NCU06644 – RanBD1 domain-containing protein in Neurospora crassa [Q1K6W4]

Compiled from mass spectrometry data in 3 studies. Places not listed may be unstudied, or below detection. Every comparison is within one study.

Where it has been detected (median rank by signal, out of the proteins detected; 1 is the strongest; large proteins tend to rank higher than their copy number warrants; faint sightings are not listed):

- conidia — rank 790 of 3600 (1 study)
- cultured cells — rank 850 of 3200 (2 studies, 560 to 1100)
- mycelium — rank 1200 of 3600 (1 study)